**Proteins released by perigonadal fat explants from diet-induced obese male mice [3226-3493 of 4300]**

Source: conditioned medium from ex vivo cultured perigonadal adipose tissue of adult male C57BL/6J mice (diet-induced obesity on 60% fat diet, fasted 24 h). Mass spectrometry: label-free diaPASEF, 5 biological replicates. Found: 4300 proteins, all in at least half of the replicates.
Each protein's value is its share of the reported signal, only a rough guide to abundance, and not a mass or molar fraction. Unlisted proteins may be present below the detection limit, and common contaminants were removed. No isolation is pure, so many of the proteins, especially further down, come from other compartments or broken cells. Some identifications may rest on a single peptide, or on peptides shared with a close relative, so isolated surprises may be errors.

rank	symbol	description	amount (ppm)	annotated_in
3226	Stx5	Syntaxin-5	16	endoplasmic reticulum and Golgi
3227	Atxn2l	Ataxin-2-like protein	16	membrane and cytoplasm
3228	Vps37a	Vacuolar protein sorting-associated protein 37A	16	late endosome membrane and nucleus
3229	Iigp1	Interferon-inducible GTPase 1	16	cytoplasm and nucleus
3230	Nup214	Nuclear pore complex protein Nup214	16	nucleus and nuclear pore complex
3231	Pacs2	Phosphofurin acidic cluster sorting protein 2	16	endoplasmic reticulum and mitochondrion
3232	Bloc1s2	Biogenesis of lysosome-related organelles complex 1 subunit 2	16	cytoplasm and cytoskeleton
3233	Abr	Active breakpoint cluster region-related protein	16	cell projection and dendritic spine
3234	Atp6ap2	Renin receptor	16	endoplasmic reticulum and lysosome
3235	Lire1	LINE-1 retrotransposable element ORF1 protein	16	nucleus and nucleolus
3236	Ptk7	Inactive tyrosine-protein kinase 7	16	membrane and cell junction
3237	Chrdl1	Chordin-like protein 1	16	secreted
3238	Lnpep	Leucyl-cystinyl aminopeptidase	16	cell membrane and endomembrane system
3239	Retreg2	Reticulophagy regulator 2	16	endoplasmic reticulum
3240	Csnk2b	Casein kinase II subunit beta	16	nucleus
3241	Armc10	Armadillo repeat-containing protein 10	16	endoplasmic reticulum and mitochondrion
3242	Rab3d	Ras-related protein Rab-3D	16	cell membrane
3243	Crlf3	Cytokine receptor-like factor 3	16	cytoplasm
3244	Psmg3	Proteasome assembly chaperone 3	16	
3245	Capn7	Calpain-7	16	nucleus
3246	Dtx3l	E3 ubiquitin-protein ligase DTX3L	16	cytoplasm and nucleus
3247	Hdac6	Protein deacetylase HDAC6	16	cytoplasm and cytoskeleton
3248	Akap9	A-kinase anchor protein 9	16	Golgi and cytoplasm
3249	Ndufs1	NADH-ubiquinone oxidoreductase 75 kDa subunit, mitochondrial	16	mitochondrion
3250	Shroom2	Protein Shroom2	16	apical cell membrane and cell junction
3251	Rhog	Rho-related GTP-binding protein RhoG	16	cell membrane
3252	Adarb1	Double-stranded RNA-specific editase 1	16	nucleus and nucleolus
3253	Ankrd17	Ankyrin repeat domain-containing protein 17	16	cytoplasm and nucleus
3254	Lrmda	Leucine-rich melanocyte differentiation-associated protein	16	
3255	Pfkm	ATP-dependent 6-phosphofructokinase, muscle type	15	cytoplasm and cell projection
3256	Kxd1	KxDL motif-containing protein 1	15	lysosome
3257	Sipa1	Signal-induced proliferation-associated protein 1	15	nucleus and cytoplasm
3258	Pmm1	Phosphomannomutase 1	15	cytoplasm
3259	Tep1	Telomerase protein component 1	15	nucleus and chromosome
3260	Ciao2b	Cytosolic iron-sulfur assembly component 2B	15	nucleus and cytoplasm
3261	Stambpl1	AMSH-like protease	15	
3262	Cdc26	Anaphase-promoting complex subunit CDC26	15	nucleus
3263	Saal1	Protein SAAL1	15	nucleus
3264	Malt1	Mucosa-associated lymphoid tissue lymphoma translocation protein 1 homolog	15	cytoplasm and perinuclear region
3265	Zc3h4	Zinc finger CCCH domain-containing protein 4	15	chromosome
3266	Cyhr1		15	
3267	Phax	Phosphorylated adapter RNA export protein	15	nucleus and nucleoplasm
3268	Pam16	Mitochondrial import inner membrane translocase subunit TIM16	15	mitochondrion
3269	Ago2	Protein argonaute-2	15	cytoplasm and p-body
3270	Lrsam1	E3 ubiquitin-protein ligase LRSAM1	15	cytoplasm
3271	Ppp1r14b	Protein phosphatase 1 regulatory subunit 14B	15	cytoplasm
3272	Kif2a	Kinesin-like protein KIF2A	15	cytoplasm and cytoskeleton
3273	Bcar1	Breast cancer anti-estrogen resistance protein 1	15	cell junction and focal adhesion
3274	Hint3	Adenosine 5'-monophosphoramidase HINT3	15	cytoplasm and nucleus
3275	Mlec	Malectin	15	endoplasmic reticulum
3276	Uvrag	UV radiation resistance-associated protein	15	late endosome and lysosome
3277	Dpcd	Protein DPCD	15	
3278	Rabgef1	Rab5 GDP/GTP exchange factor	15	cytoplasm and early endosome
3279	Kctd21	BTB/POZ domain-containing protein KCTD21	15	
3280	Clec10a	C-type lectin domain family 10 member A	15	membrane
3281	Cd84	SLAM family member 5	15	cell membrane
3282	Rab4b	Ras-related protein Rab-4B	15	cell membrane and early endosome membrane
3283	Ptprc	Receptor-type tyrosine-protein phosphatase C	15	cell membrane and membrane raft
3284	Frmd8	FERM domain-containing protein 8	15	cytoplasm and cytosol
3285	Itsn2	Intersectin-2	15	cytoplasm
3286	Fyco1	FYVE and coiled-coil domain-containing protein 1	15	cytoplasmic vesicle and autophagosome
3287	Zfand2b	AN1-type zinc finger protein 2B	15	endoplasmic reticulum
3288	Col5a2	Collagen alpha-2(V) chain	15	secreted and extracellular space
3289	Mrpl19	Large ribosomal subunit protein bL19m	15	mitochondrion
3290	Mindy3	Ubiquitin carboxyl-terminal hydrolase MINDY-3	15	nucleus
3291	Gucy1b1	Guanylate cyclase soluble subunit beta-1	15	cytoplasm
3292	Myh10	Myosin-10	15	cell projection and lamellipodium
3293	Sec61b	Protein transport protein Sec61 subunit beta	15	endoplasmic reticulum
3294	Plxna1	Plexin-A1	15	cell membrane
3295	Smcr8	Guanine nucleotide exchange protein SMCR8	15	cytoplasm and nucleus
3296	Txnrd3	Thioredoxin reductase 3	15	cytoplasm and nucleus
3297	Plxnd1	Plexin-D1	15	cell membrane and cell projection
3298	Phospho1	Phosphoethanolamine/phosphocholine phosphatase	15	extracellular vesicle
3299	Inhbb	Inhibin beta B chain	15	secreted
3300	Stard7	StAR-related lipid transfer protein 7, mitochondrial	15	mitochondrion
3301	Sart1	U4/U6.U5 tri-snRNP-associated protein 1	15	nucleus
3302	Ppp2r5b	Serine/threonine-protein phosphatase 2A 56 kDa regulatory subunit beta isoform	15	cytoplasm
3303	Stx18	Syntaxin-18	15	endoplasmic reticulum and Golgi
3304	Rnf123	E3 ubiquitin-protein ligase RNF123	15	cytoplasm
3305	Ccar2	Cell cycle and apoptosis regulator protein 2	15	nucleus and cytoplasm
3306	Reps2	RalBP1-associated Eps domain-containing protein 2	15	cytoplasm
3307	Nmt2	Glycylpeptide N-tetradecanoyltransferase 2	15	cytoplasm and membrane
3308	Cc2d1b	Coiled-coil and C2 domain-containing protein 1B	15	nucleus
3309	Pawr	PRKC apoptosis WT1 regulator protein	15	cytoplasm and nucleus
3310	Ndufa7	NADH dehydrogenase [ubiquinone] 1 alpha subcomplex subunit 7	15	mitochondrion
3311	Calcoco1	Calcium-binding and coiled-coil domain-containing protein 1	15	cytoplasm and nucleus
3312	Tecpr1	Tectonin beta-propeller repeat-containing protein 1	15	cytoplasmic vesicle and autophagosome membrane
3313	Dazap1	DAZ-associated protein 1	15	cytoplasm and nucleus
3314	Thbs2	Thrombospondin-2	15	
3315	Paip2	Polyadenylate-binding protein-interacting protein 2	15	cytoplasm
3316	Snrpa	U1 small nuclear ribonucleoprotein A	14	nucleus
3317	Pbxip1	Pre-B-cell leukemia transcription factor-interacting protein 1	14	cytoplasm and cytoskeleton
3318	Atp5mg	ATP synthase F(0) complex subunit g, mitochondrial	14	mitochondrion
3319	Ddx46	Probable ATP-dependent RNA helicase DDX46	14	nucleus and cajal body
3320	Rbm25	RNA-binding protein 25	14	nucleus and cytoplasm
3321	Mybbp1a	Myb-binding protein 1A	14	nucleus and nucleolus
3322	Xrn2	5'-3' exoribonuclease 2	14	nucleus and nucleolus
3323	Aldh3a2	Aldehyde dehydrogenase family 3 member A2	14	membrane and microsome membrane
3324	Tnfaip8	Tumor necrosis factor alpha-induced protein 8	14	cytoplasm
3325	Pmpcb	Mitochondrial-processing peptidase subunit beta	14	mitochondrion
3326	Rbms1	RNA-binding motif, single-stranded-interacting protein 1	14	nucleus
3327	Prpf8	Pre-mRNA-processing-splicing factor 8	14	nucleus
3328	Ggps1	Geranylgeranyl pyrophosphate synthase	14	cytoplasm and perinuclear region
3329	Sec23ip	SEC23-interacting protein	14	cytoplasmic vesicle and copii-coated vesicle membrane
3330	Dnajc3	DnaJ homolog subfamily C member 3	14	endoplasmic reticulum
3331	Ngdn	Neuroguidin	14	nucleus and nucleolus
3332	Cdh1	Cadherin-1	14	cell junction and adherens junction
3333	Cdipt	CDP-diacylglycerol--inositol 3-phosphatidyltransferase	14	endoplasmic reticulum and cell membrane
3334	Olfml2b	Olfactomedin-like protein 2B	14	secreted
3335	Rab3il1	Guanine nucleotide exchange factor for Rab-3A	14	
3336	Eif4e2	Eukaryotic translation initiation factor 4E type 2	14	cytoplasm and p-body
3337	Atp1a1	Sodium/potassium-transporting ATPase subunit alpha-1	14	cell membrane and basolateral cell membrane
3338	Igf1	Insulin-like growth factor 1	14	secreted
3339	Heatr5a	HEAT repeat-containing protein 5A	14	
3340	Atpaf1	ATP synthase mitochondrial F1 complex assembly factor 1	14	mitochondrion
3341	Wdr12	Ribosome biogenesis protein WDR12	14	nucleus and nucleolus
3342	Cdkn1b	Cyclin-dependent kinase inhibitor 1B	14	nucleus and cytoplasm
3343	Trem2	Triggering receptor expressed on myeloid cells 2	14	cell membrane and secreted
3344	Rpn2	Dolichyl-diphosphooligosaccharide--protein glycosyltransferase subunit 2	14	endoplasmic reticulum
3345	Dhx36	ATP-dependent DNA/RNA helicase DHX36	14	nucleus and cytoplasm
3346	Son	Protein SON	14	nucleus
3347	Sf3b5	Splicing factor 3B subunit 5	14	nucleus
3348	Pank4	4'-phosphopantetheine phosphatase	14	cytoplasm
3349	Mocs3	Adenylyltransferase and sulfurtransferase MOCS3	14	cytoplasm and cytosol
3350	Sema4a	Semaphorin-4A	14	cell membrane
3351	Nenf	Neudesin	14	secreted and extracellular space
3352	Polr2d	DNA-directed RNA polymerase II subunit RPB4	14	nucleus
3353	Dnaaf10	Dynein axonemal assembly factor 10	14	dynein axonemal particle
3354	Rhpn2	Rhophilin-2	14	cytoplasm and perinuclear region
3355	Lmtk2	Serine/threonine-protein kinase LMTK2	14	membrane
3356	Wdr26	WD repeat-containing protein 26	14	cytoplasm and nucleus
3357	Acot4	Peroxisomal succinyl-coenzyme A thioesterase	14	peroxisome
3358	Rpa1	Replication protein A 70 kDa DNA-binding subunit	14	nucleus and pml body
3359	Slpi	Antileukoproteinase	14	secreted
3360	Esyt2	Extended synaptotagmin-2	14	cell membrane and endoplasmic reticulum
3361	Flrt2	Leucine-rich repeat transmembrane protein FLRT2	14	cell membrane and endoplasmic reticulum
3362	Git1	ARF GTPase-activating protein GIT1	14	cytoplasm and presynapse
3363	Ampd2	AMP deaminase 2	14	
3364	Tbc1d8b	TBC1 domain family member 8B	14	cytoplasm and cytosol
3365	Tmem120b	Transmembrane protein 120B	14	nucleus
3366	Cd59a	CD59A glycoprotein	14	cell membrane and secreted
3367	Bloc1s6	Biogenesis of lysosome-related organelles complex 1 subunit 6	14	cytoplasm and membrane
3368	Rhoq	Rho-related GTP-binding protein RhoQ	14	cytoplasm and cell membrane
3369	Wnk1	Serine/threonine-protein kinase WNK1	14	cytoplasm and nucleus
3370	Exosc8	Exosome complex component RRP43	14	cytoplasm and nucleus
3371	Arl1	ADP-ribosylation factor-like protein 1	14	Golgi and membrane
3372	Ntan1	Protein N-terminal asparagine amidohydrolase	14	cytoplasm
3373	Habp2	Factor VII-activating protease	14	secreted
3374	Cela1	Chymotrypsin-like elastase family member 1	14	secreted
3375	Atg4a	Cysteine protease ATG4A	14	cytoplasm
3376	Tom1l1	TOM1-like protein 1	14	Golgi and endosome membrane
3377	Unc119b	Protein unc-119 homolog B	14	cell projection and cilium
3378	Smc1a	Structural maintenance of chromosomes protein 1A	14	nucleus and chromosome
3379	Ralgapb	Ral GTPase-activating protein subunit beta	13	
3380	Pcm1	Pericentriolar material 1 protein	13	cytoplasm and cytoskeleton
3381	Ipo11	Importin-11	13	cytoplasm and nucleus
3382	Ctnnbl1	Beta-catenin-like protein 1	13	nucleus
3383	Srr	Serine racemase	13	
3384	Rufy3	Protein RUFY3	13	cytoplasm and endomembrane system
3385	Vkorc1l1	Vitamin K epoxide reductase complex subunit 1-like protein 1	13	endoplasmic reticulum
3386	Accs	1-aminocyclopropane-1-carboxylate synthase-like protein 1	13	
3387	Rbms2	RNA-binding motif, single-stranded-interacting protein 2	13	nucleus
3388	Rbfox1/Rbfox2	RNA binding protein fox-1 homolog 1	13	nucleus and cytoplasm
3389	Pmvk	Phosphomevalonate kinase	13	cytoplasm and cytosol
3390	Tab1	TGF-beta-activated kinase 1 and MAP3K7-binding protein 1	13	cytoplasm and cytosol
3391	Sh3pxd2a	SH3 and PX domain-containing protein 2A	13	cytoplasm and cell projection
3392	Psmg4	Proteasome assembly chaperone 4	13	
3393	Stard10	START domain-containing protein 10	13	cell projection and cilium
3394	Ces2e	Pyrethroid hydrolase Ces2e	13	microsome
3395	Folr2	Folate receptor beta	13	cell membrane
3396	Itgb2	Integrin beta-2	13	cell membrane and membrane raft
3397	Limd2	LIM domain-containing protein 2	13	cytoplasm and nucleus
3398	Hspb6	Heat shock protein beta-6	13	cytoplasm and nucleus
3399	Cwc27	Spliceosome-associated protein CWC27 homolog	13	nucleus
3400	Mettl13	eEF1A lysine and N-terminal methyltransferase	13	cytoplasm and nucleus
3401	Golga4	Golgin subfamily A member 4	13	cytoplasm and Golgi
3402	Ctdp1	RNA polymerase II subunit A C-terminal domain phosphatase	13	nucleus and cytoplasm
3403	Kirrel1	Kin of IRRE-like protein 1	13	cell membrane
3404	Poldip2	Polymerase delta-interacting protein 2	13	mitochondrion and nucleus
3405	Ubr1	E3 ubiquitin-protein ligase UBR1	13	cytoplasm and cytosol
3406	Met	Hepatocyte growth factor receptor	13	membrane
3407	Rhob	Rho-related GTP-binding protein RhoB	13	late endosome membrane and cell membrane
3408	Vti1a	Vesicle transport through interaction with t-SNAREs homolog 1A	13	Golgi
3409	Il16	Pro-interleukin-16	13	secreted and cytoplasm
3410	Gskip	GSK3B-interacting protein	13	cytoplasm and nucleus
3411	Ighv3-6	Ig heavy chain V region 3-6	13	
3412	Ttc32	Tetratricopeptide repeat protein 32	13	
3413	Cbx5	Chromobox protein homolog 5	13	nucleus and chromosome
3414	Clstn1	Calsyntenin-1	13	postsynaptic cell membrane and endoplasmic reticulum
3415	Dip2b	Disco-interacting protein 2 homolog B	13	cell projection and dendrite
3416	Tnc	Tenascin	13	secreted and extracellular space
3417	Usp19	Ubiquitin carboxyl-terminal hydrolase 19	13	endoplasmic reticulum
3418	Vil1	Villin-1	13	cytoplasm and cytoskeleton
3419	Adamts2	A disintegrin and metalloproteinase with thrombospondin motifs 2	13	secreted and extracellular space
3420	Pgk2	Phosphoglycerate kinase 2	13	cytoplasm
3421	Casp7	Caspase-7	13	cytoplasm and cytosol
3422	Trim32	E3 ubiquitin-protein ligase TRIM32	13	cytoplasm
3423	Ttc5	Tetratricopeptide repeat protein 5	13	nucleus and cytoplasm
3424	Itgb1bp1	Integrin beta-1-binding protein 1	13	nucleus and cytoplasm
3425	Pdcd2	Programmed cell death protein 2	13	nucleus
3426	Vps33b	Vacuolar protein sorting-associated protein 33B	13	late endosome membrane and lysosome
3427	Phkb	Phosphorylase b kinase regulatory subunit beta	13	cell membrane
3428	Gdpgp1	GDP-D-glucose phosphorylase 1	13	cytoplasm
3429	Ethe1	Persulfide dioxygenase ETHE1, mitochondrial	13	cytoplasm and nucleus
3430	Sh3bp2	SH3 domain-binding protein 2	13	
3431	Mb	Myoglobin	13	cytoplasm and sarcoplasm
3432	Acss3	Acyl-CoA synthetase short-chain family member 3, mitochondrial	13	mitochondrion
3433	Adam15	Disintegrin and metalloproteinase domain-containing protein 15	13	endomembrane system and cell junction
3434	Inpp5d	Phosphatidylinositol 3,4,5-trisphosphate 5-phosphatase 1	13	cytoplasm and cell membrane
3435	Lsm14a	Protein LSM14 homolog A	13	cytoplasm and p-body
3436	Fhip2a	FHF complex subunit HOOK interacting protein 2A	13	
3437	Efna1	Ephrin-A1	13	cell membrane and secreted
3438	Gtf2a1	Transcription initiation factor IIA subunit 1	13	nucleus
3439	Sumf2	Inactive C-alpha-formylglycine-generating enzyme 2	13	endoplasmic reticulum
3440	Maea	E3 ubiquitin-protein transferase MAEA	13	cytoplasm and nucleus
3441	Ablim2	Actin-binding LIM protein 2	13	cytoplasm
3442	Itgam	Integrin alpha-M	13	cell membrane and membrane raft
3443	Larp4	La-related protein 4	13	cytoplasm and stress granule
3444	Lrp2	Low-density lipoprotein receptor-related protein 2	13	apical cell membrane and endosome lumen
3445	Chmp6	Charged multivesicular body protein 6	13	endomembrane system and endosome membrane
3446	Rab32	Ras-related protein Rab-32	13	mitochondrion and cytoplasmic vesicle
3447	Pwp1	Periodic tryptophan protein 1 homolog	13	nucleus and nucleolus
3448	Trappc9	Trafficking protein particle complex subunit 9	13	Golgi and endoplasmic reticulum
3449	Pabpn1	Polyadenylate-binding protein 2	13	cytoplasm and nucleus
3450	Slit3	Slit homolog 3 protein	13	secreted
3451	Larp7	La-related protein 7	13	nucleus and nucleoplasm
3452	Dpyd	Dihydropyrimidine dehydrogenase [NADP(+)]	13	cytoplasm
3453	Spint1	Kunitz-type protease inhibitor 1	13	secreted and cytoplasm
3454	Rap1a	Ras-related protein Rap-1A	13	cell membrane and cell junction
3455	Ctnnb1	Catenin beta-1	13	cytoplasm and nucleus
3456	Xrcc6	X-ray repair cross-complementing protein 6	13	nucleus and chromosome
3457	Dock9	Dedicator of cytokinesis protein 9	13	endomembrane system
3458	Slmap	Sarcolemmal membrane-associated protein	13	cell membrane and sarcolemma
3459	Ppp1r8	Nuclear inhibitor of protein phosphatase 1	13	nucleus
3460	Cnp	2',3'-cyclic-nucleotide 3'-phosphodiesterase	12	membrane and melanosome
3461	Tp53rkb	EKC/KEOPS complex subunit Tp53rkb	12	nucleus
3462	Abitram	Protein Abitram	12	nucleus and cell projection
3463	Ocrl	Inositol polyphosphate 5-phosphatase OCRL	12	cytoplasmic vesicle and phagosome membrane
3464	Atpaf2	ATP synthase mitochondrial F1 complex assembly factor 2	12	mitochondrion
3465	H2-K1	H-2 class I histocompatibility antigen, K-K alpha chain	12	membrane
3466	Evi2b	Protein EVI2B	12	membrane
3467	Nub1	NEDD8 ultimate buster 1	12	nucleus
3468	Glmp	Glycosylated lysosomal membrane protein	12	lysosome
3469	Clpb	Mitochondrial disaggregase	12	mitochondrion
3470	Bloc1s1	Biogenesis of lysosome-related organelles complex 1 subunit 1	12	mitochondrion and cytoplasm
3471	Rbpj	Recombining binding protein suppressor of hairless	12	nucleus and cytoplasm
3472	Nudt8	Mitochondrial coenzyme A diphosphatase NUDT8	12	mitochondrion
3473	Pamr1	Inactive serine protease PAMR1	12	secreted
3474	Siae	Sialate O-acetylesterase	12	lysosome and cytoplasm
3475	Stag2	Cohesin subunit SA-2	12	nucleus and chromosome
3476	Anapc4	Anaphase-promoting complex subunit 4	12	nucleus
3477	Boc	Brother of CDO	12	membrane
3478	Mia3	Transport and Golgi organization protein 1 homolog	12	endoplasmic reticulum
3479	Dhx8	ATP-dependent RNA helicase DHX8	12	nucleus
3480	Cdc16	Cell division cycle protein 16 homolog	12	
3481	Ndufa10	NADH dehydrogenase [ubiquinone] 1 alpha subcomplex subunit 10, mitochondrial	12	mitochondrion
3482	Nol7	U3 small nucleolar RNA-associated protein NOL7	12	nucleus and nucleolus
3483	Gipc2	PDZ domain-containing protein GIPC2	12	cytoplasm
3484	Fap	Prolyl endopeptidase FAP	12	cell surface and cell membrane
3485	Ipo13	Importin-13	12	cytoplasm and nucleus
3486	Cnn1	Calponin-1	12	
3487	Eif1ax	Eukaryotic translation initiation factor 1A, X-chromosomal	12	cytoplasm
3488	Grcc10	Protein C10	12	cytoplasm
3489	S100b	Protein S100-B	12	cytoplasm and nucleus
3490	Nanp	N-acylneuraminate-9-phosphatase	12	
3491	Zer1	Protein zer-1 homolog	12	
3492	Etfrf1	Electron transfer flavoprotein regulatory factor 1	12	mitochondrion
3493	Smad4	Mothers against decapentaplegic homolog 4	12	cytoplasm and nucleus